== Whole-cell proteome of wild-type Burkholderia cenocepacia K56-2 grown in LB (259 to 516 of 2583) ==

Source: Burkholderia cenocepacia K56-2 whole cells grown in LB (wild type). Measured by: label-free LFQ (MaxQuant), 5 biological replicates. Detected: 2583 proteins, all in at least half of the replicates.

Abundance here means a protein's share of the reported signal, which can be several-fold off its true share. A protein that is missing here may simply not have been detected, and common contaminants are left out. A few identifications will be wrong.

Rank	Gene	Name	Amount (%)
259	gyrA	DNA gyrase subunit A	0.087
260	accC	Biotin carboxylase	0.086
261	hutU	Urocanate hydratase	0.086
262	kbl	2-amino-3-ketobutyrate coenzyme A ligase	0.086
263	rpmB	Large ribosomal subunit protein bL28	0.085
264	hemB	Delta-aminolevulinic acid dehydratase	0.084
265	rpsS	Small ribosomal subunit protein uS19	0.084
266	asd	Aspartate-semialdehyde dehydrogenase	0.084
267	purL	Phosphoribosylformylglycinamidine synthase	0.083
268	BCAL0555	Transglycosylase	0.083
269	nuoD	NADH-quinone oxidoreductase subunit D	0.083
270	BCAL0205	NADP-dependent malic enzyme	0.082
271	BCAL1831	Betaine aldehyde dehydrogenase	0.082
272	typA	Large ribosomal subunit assembly factor BipA	0.081
273	glt1	Glutamate synthase [NADPH] large chain	0.081
274	BCAL3198	Short-chain dehydrogenase	0.081
275	pyrG	CTP synthase	0.081
276	argD	Acetylornithine aminotransferase	0.081
277	BCAL0885	3-hydroxyacyl-CoA dehydrogenase oxidoreductase	0.08
278	hslU	ATP-dependent protease ATPase subunit HslU	0.08
279	hisA	1-(5-phosphoribosyl)-5-[(5-phosphoribosylamino)methylideneamino] imidazole-4-carboxamide isomerase	0.079
280	pcm	Protein-L-isoaspartate O-methyltransferase	0.079
281	amrA	Multidrug efflux system AmrA protein	0.078
282	glcB	Malate synthase G	0.078
283	BCAS0205	TauD/TfdA taurine catabolism dioxygenase family protein	0.077
284	astB	N-succinylarginine dihydrolase	0.077
285	BCAL0584	Outer membrane porin protein	0.077
286	rplP	Large ribosomal subunit protein uL16	0.076
287	BCAL1934	UDP-glucuronic acid decarboxylase	0.076
288	BCAL3178	LysR family regulatory protein	0.076
289	frr	Ribosome-recycling factor	0.076
290	cspD	Cold shock-like protein CspA	0.076
291	proS	Proline--tRNA ligase	0.076
292	BCAL0151	Extracellular ligand binding protein	0.076
293	rpoD	RNA polymerase sigma factor RpoD	0.075
294	BCAL0934	Periplasmic cytochrome c containing protein	0.075
295	gyrB	DNA gyrase subunit B	0.075
296	valS	Valine--tRNA ligase	0.074
297	purB	Adenylosuccinate lyase	0.074
298	BCAL2916	Microcin-processing peptidase	0.074
299	eda	2-dehydro-3-deoxy-phosphogluconate aldolase	0.074
300	BCAM0504	CsbD-like protein	0.074
301	rplT	Large ribosomal subunit protein bL20	0.073
302	ftsA	Cell division protein FtsA	0.073
303	dxs	1-deoxy-D-xylulose-5-phosphate synthase	0.073
304	BCAL1496	Exported protein	0.072
305	efp1	Elongation factor P	0.072
306	BCAL1956	Lipoprotein	0.071
307	amrB	Efflux pump membrane transporter	0.071
308	acnB	Aconitate hydratase B	0.071
309	BCAM2619	Succinylglutamate desuccinylase/aspartoacylase family protein	0.07
310	BCAL1979	Fatty acid degradation protein	0.07
311	BCAM2478	Serine-carboxyl peptidase	0.07
312	rpmI	Large ribosomal subunit protein bL35	0.07
313	purC	Phosphoribosylaminoimidazole-succinocarboxamide synthase	0.07
314	metG	Methionine--tRNA ligase	0.07
315	BCAL0513	Aldo/keto reductase family protein	0.07
316	BCAL2301	Exported protein	0.069
317	BCAS0739	Acetyl-CoA synthetase	0.069
318	hemL	Glutamate-1-semialdehyde 2,1-aminomutase	0.068
319	BCAL0341	Type VI secretion system protein TssB	0.068
320	ddl	D-alanine--D-alanine ligase	0.068
321	BCAL0288	Transposase IS200-like domain-containing protein	0.068
322	ispG	4-hydroxy-3-methylbut-2-en-1-yl diphosphate synthase (flavodoxin)	0.068
323	BCAL2418	Exported protein	0.067
324	atpG	ATP synthase gamma chain	0.067
325	speF	ornithine decarboxylase	0.067
326	BCAL0282	sn-glycerol-3-phosphate-binding periplasmic protein UgpB	0.067
327	BCAS0725	Cytochrome c biogenesis protein	0.067
328	paaG	Probable enoyl-CoA hydratase PaaG	0.067
329	dksA	RNA polymerase-binding transcription factor DksA	0.066
330	pBCA055	Membrane protein	0.066
331	prs	Ribose-phosphate pyrophosphokinase	0.066
332	atpC	ATP synthase epsilon chain	0.066
333	rpmG	Large ribosomal subunit protein bL33	0.066
334	rpmF1	Large ribosomal subunit protein bL32	0.065
335	BCAL2829	Probable periplasmic serine endoprotease DegP-like	0.065
336	pyrH	Uridylate kinase	0.065
337	BCAM1884	DNA-binding phage protein	0.064
338	dsbA	Thiol:disulfide interchange protein	0.064
339	BCAL2457	Exported protein	0.064
340	hutH	Histidine ammonia-lyase	0.064
341	BCAL0154	Histone-like nucleoid-structuring (H-NS) protein	0.063
342	glnS	Glutamine--tRNA ligase	0.063
343	surA	Chaperone SurA	0.063
344	BCAL0650	Pyruvate-flavodoxin oxidoreductase	0.063
345	gpmA	2,3-bisphosphoglycerate-dependent phosphoglycerate mutase	0.063
346	ompR	Oxidative stress related two-component regulatory system, response regulator protein	0.063
347	BCAL1937	Phosphorous metabolism-related protein	0.062
348	BCAL1893	Family M23 peptidase	0.062
349	BCAL0763	Lipoprotein	0.061
350	nusG	Transcription termination/antitermination protein NusG	0.061
351	ilvE	Branched-chain-amino-acid aminotransferase	0.061
352	BCAM1576	phospholipase C	0.06
353	treA	Periplasmic trehalase	0.06
354	argJ	Arginine biosynthesis bifunctional protein ArgJ	0.06
355	cspA	Cold shock-like protein CspA	0.06
356	fbp	Fructose-1,6-bisphosphatase class 1	0.059
357	rne1	Ribonuclease E	0.059
358	glyS	Glycine--tRNA ligase beta subunit	0.058
359	rpmC	Large ribosomal subunit protein uL29	0.058
360	BCAM0528	Oxidoreductase/short-chain dehydrogenase	0.058
361	carA	Carbamoyl phosphate synthase small chain	0.058
362	ssb	Single-stranded DNA-binding protein	0.057
363	pyrE	Orotate phosphoribosyltransferase	0.057
364	BCAL0340	Lipoprotein	0.056
365	hldD	ADP-L-glycero-D-manno-heptose-6-epimerase	0.056
366	thrS	Threonine--tRNA ligase	0.056
367	BCAM2477	Serine peptidase, family S10	0.056
368	BCAL1993	Periplasmic chaperone PpiD	0.056
369	bpeA	Efflux system transport protein	0.055
370	nuoC	NADH-quinone oxidoreductase subunit C	0.055
371	BCAL2641	Ornithine decarboxylase	0.055
372	pckG	Phosphoenolpyruvate carboxykinase [GTP]	0.055
373	hisP	Histidine ABC transporter ATP-binding protein	0.055
374	adiA	Biodegradative arginine decarboxylase	0.054
375	secB	Protein-export protein SecB	0.054
376	fabV	Enoyl-[acyl-carrier-protein] reductase [NADH]	0.054
377	trxB	Thioredoxin reductase	0.054
378	BCAS0609	Electron transfer flavoprotein-ubiquinone oxidoreductase	0.054
379	mreB	Cell shape-determining protein MreB	0.054
380	smc	Chromosome partition protein Smc	0.054
381	BCAL1676	Multidrug efflux system outer membrane protein	0.053
382	tldD	DNA gyrase control protein	0.053
383	BCAM0525	Aminotransferase protein	0.053
384	fabG1	3-oxoacyl-[acyl-carrier-protein] reductase	0.052
385	dsbC	Thiol:disulfide interchange protein	0.052
386	scoB	Succinyl-CoA:3-ketoacid-coenzyme A transferase subunit B	0.052
387	lysS	Lysine--tRNA ligase	0.052
388	cpoB	Cell division coordinator CpoB	0.052
389	BCAL0804	Membrane protein	0.052
390	BCAL2072	Membrane protein	0.052
391	tex	Transcription accessory protein	0.052
392	argS	Arginine--tRNA ligase	0.052
393	BCAL2018	Acetylornithine deacetylase	0.051
394	petA	Ubiquinol-cytochrome c reductase iron-sulfur subunit	0.051
395	gltX	Glutamate--tRNA ligase	0.051
396	oprM	Efflux system outer membrane protein	0.051
397	gcvP	Glycine dehydrogenase (decarboxylating)	0.051
398	orbA	Ornibactin receptor	0.051
399	BCAM1379	ABC transporter substrate-binding protein	0.051
400	BCAL0765	Exported protein	0.051
401	BCAL3305	Sec translocon accessory complex subunit YajC	0.051
402	polA	DNA polymerase I	0.051
403	BCAM1495	Universal stress protein	0.05
404	BCAM0810	Aromatic oxygenase	0.05
405	ileS	Isoleucine--tRNA ligase	0.05
406	BCAL0503	Cobalamin synthesis protein	0.05
407	BCAL3183	fumarylacetoacetase	0.05
408	BCAM0906	Dienelactone hydrolase family protein	0.05
409	guaA	GMP synthase [glutamine-hydrolyzing]	0.05
410	BCAM2149	Metallo peptidase, subfamily M20A	0.049
411	BCAS0201	FAD dependent oxidoreductase	0.049
412	pykA	Pyruvate kinase	0.049
413	BCAM0953	Extracellular solute-binding protein	0.049
414	BCAM2196	3-sulfinopropanoyl-CoA desulfinase	0.048
415	BceJ2315_40370	Putative hydro-lyase BceJ2315_40370	0.048
416	BCAL2446	Aminotransferase	0.048
417	argC	N-acetyl-gamma-glutamyl-phosphate reductase	0.048
418	BCAL0675	Extracellular solute-binding protein	0.048
419	BCAS0204	ABC transporter ATP-binding protein	0.047
420	bamB	Outer membrane protein assembly factor BamB	0.047
421	tdh	L-threonine 3-dehydrogenase	0.047
422	BCAM0601	HSP70 protein	0.047
423	ychF	Ribosome-binding ATPase YchF	0.047
424	phbC	Poly-beta-hydroxybutyrate polymerase	0.047
425	paaB	Phenylacetic acid degradation protein PaaB	0.047
426	zwf	Glucose-6-phosphate 1-dehydrogenase	0.047
427	BCAL0705	D-amino acid aminotransferase	0.047
428	EPZ86413.1		0.046
429	ribH	6,7-dimethyl-8-ribityllumazine synthase	0.046
430	BCAM2642	HIT domain-containing protein	0.046
431	BCAL1299	Tetratricopeptide repeat protein	0.046
432	BCAL1493	Exported protein	0.046
433	BceJ2315_18610	Nucleoid-associated protein BceJ2315_18610	0.046
434	galE	UDP-glucose 4-epimerase	0.046
435	greA	Transcription elongation factor GreA	0.046
436	putA	Bifunctional protein PutA	0.046
437	flhA	S-(hydroxymethyl)glutathione dehydrogenase	0.046
438	BCAM0299	Zinc-binding alcoholdehydrogenase	0.045
439	nrdB	Ribonucleoside-diphosphate reductase subunit beta	0.045
440	BCAM2840	NADPH-dependent FMN reductase	0.045
441	purF	Amidophosphoribosyltransferase	0.045
442	BCAL1465	CBS domain-containing protein	0.045
443	BCAM1500	Universal stress protein	0.044
444	ggt1	Glutathione hydrolase proenzyme	0.044
445	BCAM0512	Aminotransferase	0.044
446	gatA	Glutamyl-tRNA(Gln) amidotransferase subunit A	0.044
447	BCAL3052	DUF1993 domain-containing protein	0.043
448	BCAM0916	GatB/YqeY domain-containing protein	0.043
449	BCAL0390	Metallo peptidase, family M61	0.043
450	BCAL0027	Chromosome partitioning protein ParB	0.043
451	paaC	Phenylacetic acid degradation protein PaaC	0.043
452	BCAM0600	DUF2760 domain-containing protein	0.043
453	parE	DNA topoisomerase 4 subunit B	0.043
454	kynU	Kynureninase	0.043
455	BCAL0487	Endonuclease/exonuclease/phosphatase family protein	0.043
456	glt2	Glutamate synthase small subunit	0.043
457	BCAM1443	Exported protein	0.042
458	BCAL3311	Exported protein	0.042
459	BCAM0944	Lipoprotein	0.042
460	petC	Cytochrome c1	0.042
461	BCAM1926	CBS domain-containing protein	0.042
462	rpmD	Large ribosomal subunit protein uL30	0.042
463	fabD1	Malonyl CoA-acyl carrier protein transacylase	0.042
464	BCAL3426	Lipoprotein	0.042
465	uvrA	UvrABC system protein A	0.041
466	BCAL1843	Probable ATP-binding protein YbiT	0.041
467	thiC	Phosphomethylpyrimidine synthase	0.041
468	nuoF	NADH-quinone oxidoreductase subunit F	0.041
469	BCAL2629	Bifunctional protein (Uroporphyrin-III C-methyltransferase and uroporphyrinogen-III synthase transmembrane protein)	0.041
470	BCAL2237	Aminotransferase	0.04
471	BCAL2022	PspA/IM30 family protein	0.04
472	BCAL1658	Ribose ABC transporter ATP-binding protein	0.04
473	BCAS0118	H-NS family DNA-binding protein	0.04
474	BCAM1537	Dehydrogenase, zinc-binding subunit	0.04
475	metZ	O-succinylhomoserine sulfhydrylase	0.04
476	BCAS0292	Inclusion body protein	0.04
477	BCAL3038	ABC transporter ATP-binding component	0.04
478	murC	UDP-N-acetylmuramate--L-alanine ligase	0.04
479	gatB	Aspartyl/glutamyl-tRNA(Asn/Gln) amidotransferase subunit B	0.04
480	kdsA	2-dehydro-3-deoxyphosphooctonate aldolase	0.039
481	BCAL1961	Exported protein	0.039
482	leuB	3-isopropylmalate dehydrogenase	0.039
483	BCAL0077	Oxidoreductase	0.039
484	thrC	Threonine synthase	0.039
485	ggt2	Glutathione hydrolase proenzyme	0.039
486	BCAL0012	Adenylate cyclase	0.039
487	argB	Acetylglutamate kinase	0.039
488	BCAM2216	Exported protein	0.039
489	aroB	3-dehydroquinate synthase	0.039
490	ilvA	L-threonine dehydratase	0.038
491	metF	Methylenetetrahydrofolate reductase	0.038
492	BCAL0671	Carbonic anhydrase 2	0.038
493	BCAM0278	Heat shock protein	0.038
494	pbhF	Polyhydroxyalkanoate (PHA) synthesis regulatory protein	0.038
495	lepA1	Elongation factor 4	0.038
496	BCAL2464	Short chain dehydrogenase	0.038
497	BCAL0266	Cytochrome c4	0.038
498	catB1	Muconate cycloisomerase I 1	0.038
499	ilvI	Acetolactate synthase	0.038
500	hisB	Imidazoleglycerol-phosphate dehydratase	0.037
501	hemE	Uroporphyrinogen decarboxylase	0.037
502	BCAM1411	Short-chain dehydrogenase	0.037
503	BCAL0849	Metallo peptidase, subfamily M48B	0.037
504	BCAL2166	Lipoprotein	0.037
505	BCAL0831	Storage protein	0.037
506	BCAL0149	Dienelactone hydrolase	0.037
507	rpsU	Small ribosomal subunit protein bS21	0.037
508	BCAL2428	Cytochrome C-related protein	0.036
509	pheS	Phenylalanine--tRNA ligase alpha subunit	0.036
510	BCAM2700	Membrane protein	0.036
511	suhB	Putative Nus factor SuhB	0.036
512	BCAL0372	Glutaredoxin	0.036
513	EPZ87424.1		0.036
514	paaA	Phenylacetic acid degradation protein PaaA	0.036
515	bktB	Beta-ketothiolase	0.036
516	lpxD	UDP-3-O-acylglucosamine N-acyltransferase	0.036